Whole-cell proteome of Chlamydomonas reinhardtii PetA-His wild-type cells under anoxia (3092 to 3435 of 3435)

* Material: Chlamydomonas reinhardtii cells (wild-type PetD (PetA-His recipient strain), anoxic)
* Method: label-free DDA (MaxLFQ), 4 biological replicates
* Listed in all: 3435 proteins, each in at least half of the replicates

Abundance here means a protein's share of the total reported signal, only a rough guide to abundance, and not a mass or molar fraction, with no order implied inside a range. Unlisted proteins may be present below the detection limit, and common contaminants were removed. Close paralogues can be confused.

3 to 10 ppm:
* CHLRE_01g007950v5 CYP55B1 Cytochrome P450, CYP55 superfamily, CYP55A family aka Cre01.g007950_4532.2
* CHLRE_01g025350v5 FAP235 Flagellar Associated Protein 235
* CHLRE_01g030250v5 __unknown protein__
* CHLRE_01g038950v5 SELF1 SelF/SelM homolog
* CHLRE_01g040250v5 DNJ9 DnaJ-like protein aka Cre01.g040250_4532.1
* CHLRE_01g047600v5 Short-chain dehydrogenase/reductase aka Cre01.g047600_4532.2 aka Cre01.g047600_4532.3
* CHLRE_01g048050v5 COA3 phosphopantothenate-cysteine ligase aka COAB1 aka Cre01.g048050_4532.1
* CHLRE_01g052000v5 __unknown protein__ aka ZNG1 aka Cre01.g052000_4532.1 aka Cre01.g052000_4532.2
* CHLRE_02g083450v5 __unknown protein__
* CHLRE_03g145207v5 CPLD33 Conserved in the Plant Lineage and Diatoms aka Cre03.g145207_4532.2
* CHLRE_03g151000v5 DSP8 Dual-specificity protein phosphatase aka SEX4 aka Cre03.g151000_4532.1
* CHLRE_03g159650v5 EFG6 Putative organellar translation elongation factor EFG/EF2 aka Cre03.g159650_4532.1
* CHLRE_03g160050v5 FAP184 Flagellar Associated Protein 184 aka Cre03.g160050_4532.1
* CHLRE_03g160200v5 PFH12 Prolyl 4-hydroxylase 12 aka Cre03.g160200_4532.1
* CHLRE_03g162150v5 __unknown protein__ aka Cre03.g162150_4532.1 aka Cre03.g162150_4532.2
* CHLRE_03g176400v5 __unknown protein__ aka Cre03.g176400_4532.1
* CHLRE_03g180300v5 SIR3 Sulfite reductase aka Cre03.g180300_4532.1
* CHLRE_03g197750v5 GPX3 Glutathione peroxidase aka Cre03.g197750_4532.1
* CHLRE_04g214250v5 AGO2 Argonaute-like protein
* CHLRE_04g215250v5 FAP26 Ankyrin Repeat Flagellar Associated Protein 26
* CHLRE_04g218500v5 __unknown protein__ aka Cre04.g218500_4532.1
* CHLRE_04g221350v5 __unknown protein__ aka Cre04.g221350_4532.1
* CHLRE_04g224150v5 __unknown protein__
* CHLRE_05g233303v5 __unknown protein__
* CHLRE_06g278105v5 __unknown protein__ aka Cre06.g278105_4532.1
* CHLRE_06g278175v5 __unknown protein__
* CHLRE_06g278500v5 tRNA (guanine-N1)-methyltransferase aka Cre06.g278500_4532.2
* CHLRE_06g279500v5 CPL6 Conserved in the Plant Lineage aka Cre06.g279500_4532.1
* CHLRE_06g280900v5 VTI2 Intra-Golgi Qb-SNARE, Gos1/Gos28-family (Qb.II) aka Cre06.g280900_4532.2
* CHLRE_06g283150v5 __unknown protein__ aka Cre06.g283150_4532.1
* CHLRE_06g287250v5 COG4 Component of oligomeric golgi complex aka Cre06.g287250_4532.1
* CHLRE_06g305000v5 Conserved WD40-repeat Protein aka Cre06.g305000_4532.1 aka Cre06.g305000_4532.2
* CHLRE_06g307850v5 __unknown protein__ aka Cre06.g307850_4532.1
* CHLRE_07g325950v5 SPX domain-containing protein
* CHLRE_07g327079v5 __unknown protein__
* CHLRE_07g330700v5 FAP91 Flagellar Associated Protein 91 aka Cre07.g330700_4532.1
* CHLRE_07g338900v5 __unknown protein__ aka Cre07.g338900_4532.1
* CHLRE_07g350950v5 __unknown protein__ aka Cre07.g350950.t2.1
* CHLRE_07g353230v5 __unknown protein__ aka Cre07.g353230_4532.1
* CHLRE_08g358559v5 __unknown protein__
* CHLRE_08g372250v5 __unknown protein__ aka Cre08.g372250_4532.1
* CHLRE_09g387050v5 FRK1 Putative fructokinase aka Cre09.g387050_4532.1
* CHLRE_09g388282v5 MRPS18 Mitochondrial ribosomal protein S18
* CHLRE_09g392579v5 OPR10 OctotricoPeptide Repeat Protein aka MRPL115 aka Cre09.g392579_4532.1
* CHLRE_09g396363v5 TIM14 Presequence translocase-associated protein import motor subunit aka PAM18 aka Cre09.g396363_4532.1
* CHLRE_09g398200v5 __unknown protein__ aka Cre09.g398200_4532.2
* CHLRE_09g400812v5 __unknown protein__ aka Cre09.g400812_4532.1
* CHLRE_09g401145v5 __unknown protein__
* CHLRE_09g401330v5 __unknown protein__
* CHLRE_09g410050v5 putative Cation-transporting ATPase aka Cre09.g410050_4532.1
* CHLRE_09g412750v5 __unknown protein__
* CHLRE_10g422450v5 GGT1 Glycogenin glucosyltransferase aka PGSIP6 aka Cre10.g422450_4532.1
* CHLRE_10g433100v5 __unknown protein__ aka OBGE1 aka Cre10.g433100_4532.1
* CHLRE_10g452600v5 __unknown protein__ aka Cre10.g452600_4532.1
* CHLRE_10g457000v5 CYN65 Cyclophilin aka Cre10.g457000_4532.1
* CHLRE_10g462950v5 PRPL33 Chloroplast ribosomal protein L33 aka Cre10.g462950_4532.1
* CHLRE_10g464850v5 MSRA5 Peptide methionine-S-sulfoxide reductase aka Cre10.g464850_4532.1
* CHLRE_11g467553v5 __unknown protein__ aka Cre11.g467553_4532.2
* CHLRE_11g467620v5 __unknown protein__ aka CEP83 aka Cre11.g467620_4532.1
* CHLRE_11g467639v5 __unknown protein__ aka Cre11.g467639_4532.1
* CHLRE_11g476250v5 __unknown protein__ aka Cre11.g476250_4532.1
* CHLRE_11g477800v5 HDA10 Histone deacetylase aka Cre11.g477800_4532.1
* CHLRE_12g492950v5 RIR1 Ribonucleoside-diphosphate reductase R1 subunit aka Cre12.g492950_4532.1
* CHLRE_12g497750v5 Trehalose 6-phosphate phosphatase aka TSPP1 aka Cre12.g497750_4532.1 aka Cre12.g497750_4532.2
* CHLRE_12g502250v5 PLAP4 Plastid lipid associated protein aka Cre12.g502250_4532.1
* CHLRE_12g504150v5 NIFU2 Iron-sulfur cluster assembly protein
* CHLRE_12g510950v5 __unknown protein__ aka Cre12.g510950_4532.1
* CHLRE_12g516500v5 CUL2 Ubiquitin ligase SCF complex subunit Cullin aka CUL4 aka Cre12.g516500_4532.1
* CHLRE_12g519550v5 OPR53 OctotricoPeptide Repeat Protein aka Cre12.g519550_4532.1
* CHLRE_12g519950v5 FAP42 Adenylate/guanylate kinase-like Flagellar Associated Protein 42 aka Cre12.g519950_4532.1
* CHLRE_12g540450v5 __unknown protein__ aka Cre12.g540450_4532.1
* CHLRE_12g544600v5 __unknown protein__
* CHLRE_12g561500v5 __unknown protein__ aka Cre12.g561500_4532.2
* CHLRE_13g573050v5 __unknown protein__ aka Cre13.g573050_4532.1
* CHLRE_13g606850v5 __unknown protein__ aka Cre13.g606850_4532.1
* CHLRE_14g623200v5 LAP1 Leucyl aminopeptidase
* CHLRE_14g625802v5 __unknown protein__ aka Cre14.g625802_4532.1
* CHLRE_14g630500v5 TIE2 tRNA-intron endonuclease aka Cre14.g630500_4532.1
* CHLRE_15g639056v5 __unknown protein__
* CHLRE_15g641250v5 Calcineurin-like phosphoesterase family protein
* CHLRE_15g641750v5 __unknown protein__
* CHLRE_16g653150v5 CPR3 Cysteine protease, transglutaminase-like
* CHLRE_16g657850v5 SEC63 ER-targeted preprotein translocase subunit aka Cre16.g657850_4532.1
* CHLRE_16g661000v5 __unknown protein__ aka THB7 aka Cre16.g661000_4532.1
* CHLRE_16g670100v5 __unknown protein__ aka Cre16.g670100_4532.2
* CHLRE_16g670617v5 __unknown protein__ aka Cre16.g670617_4532.1
* CHLRE_16g675350v5 __unknown protein__ aka Cre16.g675350_4532.1
* CHLRE_16g676400v5 HEL63 DEAD/DEAH box helicase aka Cre16.g676400_4532.1
* CHLRE_16g679876v5 __unknown protein__ aka Cre16.g679876_4532.2
* CHLRE_16g680588v5 __unknown protein__ aka Cre16.g680588_4532.1
* CHLRE_16g683200v5 __unknown protein__ aka Cre16.g683200_4532.1
* CHLRE_16g683950v5 SRP1 Alpha Subunit of the SRP Receptor aka Cre16.g683950_4532.1
* CHLRE_16g691550v5 __unknown protein__
* CHLRE_17g699600v5 SBP2 Sugar bisphosphatase aka Cre17.g699600_4532.1
* CHLRE_17g712600v5 __unknown protein__ aka Cre17.g712600_4532.1
* CHLRE_17g713000v5 __unknown protein__
* CHLRE_17g721450v5 NSS4 Sodium:solute symporter
* CHLRE_17g730650v5 __unknown protein__
* CHLRE_17g738751v5 __unknown protein__
* Cre01.g005450.t1.2 RSP10 Radial spoke protein 10 aka Cre01.g005450_4532.1
* Cre15.g639400.t1.2 __unknown protein__
* Cre16.g668800.t1.1 MTA4 Predicted protein aka Cre16.g668800_4532.1
* Q39592 Dynein 16 kDa light chain, flagellar outer arm

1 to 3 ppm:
* CHLRE_01g001678v5 __unknown protein__
* CHLRE_01g003200v5 __unknown protein__ aka Cre01.g003200_4532.1
* CHLRE_01g003376v5 __unknown protein__ aka Cre01.g003376_4532.1
* CHLRE_01g005813v5 __unknown protein__ aka POB31 aka Cre01.g005813_4532.1
* CHLRE_01g010550v5 HLD2 Haloalkane dehalogenase-like hydrolase
* CHLRE_01g012500v5 Similar to Prenylated Rab Acceptor Protein aka Cre01.g012500_4532.1
* CHLRE_01g019650v5 __unknown protein__ aka Cre01.g019650_4532.1 aka Cre01.g019650_4532.2
* CHLRE_01g020400v5 __unknown protein__ aka Cre01.g020400_4532.1
* CHLRE_01g026250v5 AGA1 Alpha-galactosidase
* CHLRE_01g031750v5 __unknown protein__ aka Cre01.g031750_4532.1
* CHLRE_01g034300v5 __unknown protein__ aka Cre01.g034300_4532.1
* CHLRE_01g034451v5 __unknown protein__ aka Cre01.g034451_4532.1
* CHLRE_01g044700v5 Glutathione S-transferase
* CHLRE_01g045640v5 __unknown protein__
* CHLRE_01g051950v5 ASP2 Pepsin-type aspartyl protease
* CHLRE_01g068377v5 __unknown protein__ aka Cre01.g068377_4532.1
* CHLRE_02g075150v5 RPB2 DNA-directed RNA polymerase II, 135 kDa polypeptide aka Cre02.g075150_4532.1 aka Cre02.g075150.t2.1
* CHLRE_02g076100v5 __unknown protein__ aka Cre02.g076100_4532.1
* CHLRE_02g078650v5 __unknown protein__ aka Cre02.g078650_4532.1
* CHLRE_02g085650v5 __unknown protein__
* CHLRE_02g088100v5 __unknown protein__ aka Cre02.g088100_4532.1
* CHLRE_02g095101v5 __unknown protein__ aka Cre02.g095101_4532.1
* CHLRE_02g098800v5 __unknown protein__
* CHLRE_02g102100v5 S-adenosyl-L-methionine-dependent methyltransferase aka Cre02.g102100_4532.1
* CHLRE_02g103000v5 DNA methylase in the FkbM family
* CHLRE_02g107050v5 DHC5 Axonemal Dynein Heavy Chain 5 aka Cre02.g107050_4532.1
* CHLRE_02g110450v5 Proteasome-interacting thioredoxin aka Cre02.g110450_4532.1
* CHLRE_02g118250v5 SWB1 SWIB domain-containing protein
* CHLRE_02g119150v5 __unknown protein__ aka Cre02.g119150_4532.1
* CHLRE_02g141626v5 __unknown protein__
* CHLRE_02g142150v5 __unknown protein__ aka Cre02.g142150_4532.1
* CHLRE_02g142266v5 __unknown protein__ aka CYP97A5 aka Cre02.g142266_4532.1
* CHLRE_02g147850v5 HSLU2 Peptidase subunit of mitochondrial HslUV protease aka Cre02.g147850_4532.1
* CHLRE_03g150700v5 __unknown protein__ aka Cre03.g150700_4532.1
* CHLRE_03g151500v5 threonine aldolase
* CHLRE_03g153750v5 __unknown protein__ aka Cre03.g153750_4532.2
* CHLRE_03g156300v5 FAP405 Flagellar Associated coiled-coil protein 405 aka Cre03.g156300_4532.1
* CHLRE_03g170800v5 __unknown protein__ aka Cre03.g170800_4532.1
* CHLRE_03g176800v5 FPG1 Putative folylpolyglutamate synthase
* CHLRE_03g179941v5 __unknown protein__ aka Cre03.g179941_4532.1
* CHLRE_03g185200v5 CPL3 protein ser/thr phosphatase aka Cre03.g185200_4532.1
* CHLRE_03g194000v5 Pre-mRNA splicing factor aka Cre03.g194000_4532.1 aka Cre03.g194000_4532.2
* CHLRE_03g197350v5 __unknown protein__ aka CDC5 aka Cre03.g197350_4532.1
* CHLRE_04g213500v5 tRNA (guanine-N7)-methyltransferase
* CHLRE_05g234100v5 CYP745A1 Cytochrome P450, CYP197 superfamily aka Cre05.g234100_4532.1
* CHLRE_05g239450v5 __unknown protein__ aka Cre05.g239450_4532.1
* CHLRE_05g240650v5 DNJ32 DnaJ-like protein aka Cre05.g240650_4532.1
* CHLRE_05g247000v5 __unknown protein__ aka Cre05.g247000_4532.1
* CHLRE_06g265850v5 CTPA2 tail-specific protease aka CTPC1 aka Cre06.g265850_4532.1
* CHLRE_06g277100v5 __unknown protein__ aka Cre06.g277100_4532.1
* CHLRE_06g278154v5 __unknown protein__
* CHLRE_06g283500v5 __unknown protein__
* CHLRE_06g284650v5 MKP6 Dual-specificity protein phosphatase aka Cre06.g284650_4532.1
* CHLRE_06g292700v5 __unknown protein__ aka SNRK2G aka Cre06.g292700_4532.1
* CHLRE_06g298950v5 __unknown protein__ aka Cre06.g298950_4532.1
* CHLRE_06g302850v5 __unknown protein__ aka Cre06.g302850_4532.1
* CHLRE_06g305650v5 Pheophorbide a oxygenase-related protein
* CHLRE_07g317150v5 Dual-specificity protein phosphatase
* CHLRE_07g322800v5 __unknown protein__
* CHLRE_07g324050v5 CUL1 Ubiquitin ligase SCF complex subunit Cullin aka CUL3 aka Cre07.g324050_4532.1
* CHLRE_07g334100v5 GNOM SEC7/BIG-type ARF-GEF
* CHLRE_07g336350v5 __unknown protein__
* CHLRE_07g339350v5 __unknown protein__ aka Cre07.g339350_4532.1
* CHLRE_07g340850v5 CYP743A2 Cytochrome P450, CYP197 superfamily aka Cre07.g340850_4532.1
* CHLRE_07g341100v5 __unknown protein__ aka Cre07.g341100_4532.1
* CHLRE_07g344150v5 __unknown protein__ aka Cre07.g344150_4532.4 aka Cre07.g344150_4532.5
* CHLRE_07g349300v5 HEL41 DEAD box ATP-dependent RNA helicase
* CHLRE_07g349850v5 __unknown protein__ aka Cre07.g349850_4532.1
* CHLRE_08g358539v5 __unknown protein__ aka Cre08.g358539_4532.1
* CHLRE_08g358564v5 FAP344 Flagellar Associated Protein 344 aka Cre08.g358564_4532.1
* CHLRE_08g358570v5 MCP23 Mitochondrial substrate carrier protein aka Cre08.g358570_4532.1
* CHLRE_08g359100v5 TRM11 tRNA guanosine-2'-O-methyltransferase, TRM11
* CHLRE_08g360400v5 ERM1 ERD4-related membrane protein aka Cre08.g360400_4532.1
* CHLRE_08g362750v5 __unknown protein__ aka Cre08.g362750_4532.1
* CHLRE_08g373050v5 BCC3 Acetyl-CoA biotin carboxyl carrier
* CHLRE_08g374950v5 __unknown protein__ aka Cre08.g374950_4532.1
* CHLRE_08g375084v5 __unknown protein__
* CHLRE_08g377200v5 SNF2-related DNA/RNA helicase
* CHLRE_09g391171v5 __unknown protein__ aka Cre09.g391171_4532.1
* CHLRE_09g394065v5 __unknown protein__ aka FAP414 aka Cre09.g394065_4532.1 aka Cre09.g394065.t2.1
* CHLRE_09g394510v5 __unknown protein__ aka Cre09.g394510_4532.1
* CHLRE_09g394700v5 RNZ1 Ribonuclease Z aka Cre09.g394700_4532.1
* CHLRE_09g395028v5 __unknown protein__
* CHLRE_09g398215v5 __unknown protein__
* CHLRE_09g398850v5 __unknown protein__ aka Cre09.g398850_4532.1
* CHLRE_09g402997v5 __unknown protein__
* CHLRE_09g403182v5 __unknown protein__ aka SPT6 aka Cre09.g403182_4532.1
* CHLRE_09g407650v5 __unknown protein__ aka Cre09.g407650_4532.1
* CHLRE_10g419550v5 __unknown protein__
* CHLRE_10g423350v5 __unknown protein__ aka Cre10.g423350_4532.1
* CHLRE_10g423800v5 __unknown protein__ aka KU80 aka Cre10.g423800_4532.1
* CHLRE_10g429601v5 __unknown protein__ aka Cre10.g429601_4532.1
* CHLRE_10g431150v5 FAP256 Flagellar Associated Protein 256 aka Cre10.g431150_4532.1
* CHLRE_10g435400v5 __unknown protein__ aka Cre10.g435400_4532.1
* CHLRE_10g444400v5 __unknown protein__
* CHLRE_10g447300v5 DDI1 DNA-damage inducible protein 1 homolog aka Cre10.g447300_4532.1
* CHLRE_10g454250v5 FKB16-9 Peptidyl-prolyl cis-trans isomerase, FKBP-type
* CHLRE_11g475050v5 __unknown protein__ aka Cre11.g475050_4532.2
* CHLRE_11g475350v5 __unknown protein__ aka Cre11.g475350_4532.1
* CHLRE_11g482300v5 FAP305 Flagellar Associated Protein 305 aka MOT17 aka Cre11.g482300_4532.1
* CHLRE_12g484350v5 __unknown protein__ aka SNRKBG1 aka Cre12.g484350_4532.2
* CHLRE_12g485850v5 CPLD64 Conserved in the Plant Lineage and Diatoms aka Cre12.g485850_4532.1
* CHLRE_12g489250v5 __unknown protein__ aka Cre12.g489250_4532.1
* CHLRE_12g500650v5 RNB2 chloroplast RNase II
* CHLRE_12g502800v5 __unknown protein__ aka Cre12.g502800_4532.1
* CHLRE_12g506400v5 __unknown protein__ aka Cre12.g506400_4532.2
* CHLRE_12g507450v5 SYP4 Trans-Golgi network Qa-SNARE protein aka Cre12.g507450_4532.1
* CHLRE_12g508350v5 TPR2 Tetratricopeptide-repeat protein protein aka TPR11 aka Cre12.g508350_4532.1
* CHLRE_12g510550v5 __unknown protein__ aka Cre12.g510550_4532.1
* CHLRE_12g520250v5 PAF1 RNA polymerase II-associated factor 1 aka Cre12.g520250_4532.1
* CHLRE_12g521450v5 CLPP2 peptidase subunit of mitochondrial ClpXP protease
* CHLRE_12g522050v5 __unknown protein__ aka Cre12.g522050_4532.1
* CHLRE_12g529000v5 __unknown protein__ aka Cre12.g529000_4532.1
* CHLRE_12g537671v5 __unknown protein__
* CHLRE_12g546100v5 FAP125 Flagellar Associated Protein 125 aka Cre12.g546100_4532.1
* CHLRE_13g576200v5 __unknown protein__
* CHLRE_13g579734v5 GLC1 Glucosidase 1 aka Cre13.g579734_4532.2
* CHLRE_13g581850v5 __unknown protein__ aka Cre13.g581850_4532.1
* CHLRE_13g582350v5 __unknown protein__ aka UBA5 aka Cre13.g582350_4532.1
* CHLRE_13g587800v5 NUP188 Nucleoporin 188
* CHLRE_13g591951v5 __unknown protein__ aka Cre13.g591951_4532.1
* CHLRE_13g607500v5 __unknown protein__ aka KU70 aka Cre13.g607500_4532.1
* CHLRE_14g609950v5 __unknown protein__
* CHLRE_14g611450v5 PLAP7 Plastid lipid associated protein aka Cre14.g611450_4532.1
* CHLRE_14g613900v5 CYCT1 T-type cyclin aka Cre14.g613900_4532.1
* CHLRE_14g614550v5 MDB1 atpB mRNA stabilization factor
* CHLRE_14g618050v5 PLAP3 Plastid lipid associated protein aka Cre14.g618050_4532.1
* CHLRE_14g624900v5 FAP171 Flagellar Associated Protein 171 aka Cre14.g624900_4532.1
* CHLRE_14g627900v5 Pre-mRNA splicing factor aka Cre14.g627900_4532.1
* CHLRE_14g629700v5 MME3 NADP malic enzyme aka Cre14.g629700_4532.1
* CHLRE_14g630200v5 FAP312 Flagellar Associated Protein 312
* CHLRE_14g631200v5 DII6 Flagellar Inner Arm Dynein I1/f intermediate chain IC97 aka Cre14.g631200_4532.1
* CHLRE_15g634600v5 __unknown protein__
* CHLRE_15g641800v5 RAB8 RAB-Like GTP binding Protein aka Cre15.g641800_4532.2
* CHLRE_16g663150v5 __unknown protein__ aka Cre16.g663150_4532.2
* CHLRE_16g665550v5 __unknown protein__ aka Cre16.g665550_4532.2 aka Cre16.g665550.t2.1
* CHLRE_16g671100v5 __unknown protein__ aka Cre16.g671100_4532.1
* CHLRE_16g672041v5 __unknown protein__
* CHLRE_16g673281v5 __unknown protein__
* CHLRE_16g675850v5 __unknown protein__ aka Cre16.g675850_4532.1
* CHLRE_16g681238v5 __unknown protein__
* CHLRE_16g685217v5 __unknown protein__
* CHLRE_16g688302v5 __unknown protein__ aka Cre16.g688302_4532.1
* CHLRE_16g688750v5 __unknown protein__ aka Cre16.g688750_4532.1
* CHLRE_16g694250v5 __unknown protein__
* CHLRE_16g695500v5 __unknown protein__
* CHLRE_17g699150v5 __unknown protein__ aka Cre17.g699150_4532.1
* CHLRE_17g699750v5 CTL2 Pherophorin with C-type lectin aka Cre17.g699750_4532.1
* CHLRE_17g702800v5 __unknown protein__ aka Cre17.g702800_4532.1
* CHLRE_17g706850v5 __unknown protein__ aka Cre17.g706850_4532.1
* CHLRE_17g708450v5 MMP33 Matrix metalloproteinase aka Cre17.g708450_4532.1
* CHLRE_17g709350v5 SYP5 Qc-SNARE protein, Syn8/Syntaxin8-family aka Cre17.g709350_4532.1
* CHLRE_17g712900v5 __unknown protein__ aka Cre17.g712900_4532.1 aka Cre17.g712900_4532.2
* CHLRE_17g721600v5 __unknown protein__
* CHLRE_17g721850v5 SSA16 cilia-sensing, structure and/or assembly aka Cre17.g721850_4532.1
* CHLRE_17g721900v5 COG5 Component of oligomeric golgi complex aka Cre17.g721900_4532.1
* CHLRE_17g725400v5 __unknown protein__ aka NUOC1 aka Cre17.g725400_4532.1
* CHLRE_17g729200v5 __unknown protein__
* CHLRE_17g729850v5 FAP227 Flagellar central pair-Associated Protein 227 aka Cre17.g729850_4532.1
* CHLRE_17g731350v5 Short-chain dehydrogenase/reductase
* CHLRE_17g738150v5 ERM10 ERD4-related membrane protein
* CHLRE_17g742700v5 CGLD30 SET domain containing protein, putative histone methyltransferase aka Cre17.g742700_4532.1
* CHLRE_17g746647v5 PUF2 Puf protein
* CHLRE_18g748447v5 NFU1 Iron-sulfur cluster assembly protein aka Cre18.g748447_4532.1
* CHLRE_24g755447v5 __unknown protein__
* Cre02.g800211_4532.1 __unknown protein__
* Cre03.g199800.t1.1 HYDA1 Iron hydrogenase aka Cre03.g199800_4532.1
* Cre05.g800510_4532.1 __unknown protein__
* Cre06.g270200.t1.1 __unknown protein__ aka PLC1 aka Cre06.g270200_4532.1 aka Cre06.g270200_4532.2 aka Cre06.g270200_4532.3
* Cre07.g340400.t1.2 RSP17 Radial Spoke Protein 17 aka Cre07.g340400_4532.1
* Cre08.g800940_4532.1 __unknown protein__
* Cre09.g396600.t1.1 HYDA2 Iron hydrogenase aka Cre09.g396600_4532.1
* Cre09.g801017_4532.1 __unknown protein__
* Cre12.g494400.t1.2 MNP2 ATP-binding protein, MRP/NBP35 family aka Cre12.g494400_4532.1
* Cre15.g801835_4532.1 __unknown protein__ aka Cre15.g801835_4532.3 aka Cre15.g801835_4532.4
* Cre17.g701250.t1.2 FAP59 Flagellar Associated Protein 59 aka Cre17.g701250_4532.1
* Cre17.g802119_4532.1 __unknown protein__
* LHCSR1 Light-harvesting complex stress-related protein 1, chloroplastic
* TUBG Tubulin gamma chain

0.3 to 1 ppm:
* CHLRE_01g002050v5 APT1 Acid phosphatase aka Cre01.g002050_4532.1
* CHLRE_01g024100v5 __unknown protein__ aka Cre01.g024100_4532.1
* CHLRE_01g053600v5 MRPL27 Putative mitochondrial ribosomal protein L27 aka Cre01.g053600_4532.2
* CHLRE_02g099800v5 __unknown protein__
* CHLRE_03g145947v5 __unknown protein__
* CHLRE_03g149800v5 TOG1 Microtubule associated protein aka Cre03.g149800_4532.1
* CHLRE_03g171600v5 Exopolyphosphatase
* CHLRE_03g190900v5 __unknown protein__ aka Cre03.g190900_4532.1
* CHLRE_03g194300v5 __unknown protein__ aka NDUFAF6 aka Cre03.g194300_4532.1
* CHLRE_03g205809v5 __unknown protein__
* CHLRE_04g214097v5 __unknown protein__ aka Cre04.g214097_4532.1
* CHLRE_04g217949v5 AXL6 Arabinose chain extension enzyme like protein 6
* CHLRE_04g230536v5 __unknown protein__
* CHLRE_04g231614v5 __unknown protein__ aka Cre04.g231614_4532.1
* CHLRE_05g232950v5 __unknown protein__ aka Cre05.g232950_4532.1
* CHLRE_05g242900v5 __unknown protein__ aka Cre05.g242900_4532.1
* CHLRE_06g261300v5 __unknown protein__
* CHLRE_06g278300v5 __unknown protein__ aka Cre06.g278300_4532.1
* CHLRE_06g297200v5 FAP108 Flagellar Associated Protein 108 aka Cre06.g297200_4532.1
* CHLRE_07g320150v5 ERJ1 DnaJ-like protein, ER-targeted aka Cre07.g320150_4532.1
* CHLRE_07g326100v5 __unknown protein__ aka Cre07.g326100_4532.1 aka Cre07.g326100.t2.1 aka Cre07.g326100_4532.2
* CHLRE_07g326150v5 __unknown protein__
* CHLRE_07g336600v5 MAN1 alpha-1,2-mannosidase I aka Cre07.g336600.t2.1
* CHLRE_07g342000v5 __unknown protein__
* CHLRE_07g354100v5 HAT4 Histone acetyltransferase aka Cre07.g354100_4532.1
* CHLRE_08g367300v5 __unknown protein__
* CHLRE_08g375950v5 UvrB containing protein
* CHLRE_09g389763v5 HPAT4 Hydroxyproline O-arabinosyl transferase 4 aka Cre09.g389763_4532.3
* CHLRE_09g391100v5 __unknown protein__ aka Cre09.g391100_4532.1
* CHLRE_09g395769v5 FAP177 Flagellar Associated Protein 177 aka Cre09.g395769_4532.2
* CHLRE_09g399439v5 __unknown protein__
* CHLRE_09g401700v5 __unknown protein__ aka Cre09.g401700_4532.1
* CHLRE_10g418400v5 __unknown protein__ aka Cre10.g418400_4532.1 aka Cre10.g418400.t2.1
* CHLRE_10g420150v5 __unknown protein__ aka Cre10.g420150_4532.1
* CHLRE_10g420400v5 __unknown protein__
* CHLRE_10g429000v5 __unknown protein__ aka UBC39 aka Cre10.g429000_4532.1
* CHLRE_10g437850v5 nuclear cap-binding protein subunit 2 aka CBP20 aka Cre10.g437850_4532.1
* CHLRE_10g443100v5 __unknown protein__ aka Cre10.g443100_4532.1
* CHLRE_10g452200v5 __unknown protein__ aka Cre10.g452200_4532.2
* CHLRE_12g499750v5 __unknown protein__ aka Cre12.g499750_4532.1
* CHLRE_12g553800v5 __unknown protein__ aka Cre12.g553800_4532.2
* CHLRE_13g564950v5 EFG13 Ribosomal protein S5/Elongation Factor G/III/V family protein aka Cre13.g564950_4532.2
* CHLRE_13g576350v5 PFP2 Prefoldin-family protein aka Cre13.g576350_4532.1
* CHLRE_14g613700v5 __unknown protein__
* CHLRE_14g618550v5 __unknown protein__ aka Cre14.g618550_4532.1
* CHLRE_15g640400v5 OPR98 OctotricoPeptide Repeat Protein aka NCC2 aka Cre15.g640400_4532.1
* CHLRE_16g650700v5 __unknown protein__ aka Cre16.g650700_4532.1
* CHLRE_16g655650v5 __unknown protein__ aka Cre16.g655650_4532.1
* CHLRE_17g696300v5 __unknown protein__ aka Cre17.g696300_4532.1
* CHLRE_17g704300v5 FAP47 Flagellar Associated Protein 47 aka Cre17.g704300_4532.1
* CHLRE_17g720500v5 __unknown protein__ aka Cre17.g720500_4532.2
* CHLRE_17g736900v5 __unknown protein__
* CHLRE_19g750497v5 NCL36 OctotricoPeptide Repeat Protein aka Cre19.g750497_4532.1
* CHLRE_36g759747v5 __unknown protein__
* CRD1 Magnesium-protoporphyrin IX monomethyl ester [oxidative] cyclase 1, chloroplastic
* Cre03.g800350_4532.1 __unknown protein__ aka Cre04.g800474_4532.1
* Cre17.g711150.t1.2 FAD2 Fatty acid desaturase, delta-12 aka Cre17.g711150_4532.1

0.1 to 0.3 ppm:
* CHLRE_04g223000v5 HLM9 Histone-lysine N-methyltransferase
* CHLRE_07g329150v5 DEAH-box helicase, possible nuclear pre-mRNA splicing factor, N-terminal aka Cre07.g329150_4532.1 aka Cre07.g329150.t2.1
* CHLRE_12g496200v5 Exportin-t aka XPO2 aka Cre12.g496200_4532.1
* CHLRE_16g672100v5 __unknown protein__
* CHLRE_18g748397v5 Uncharacterized protein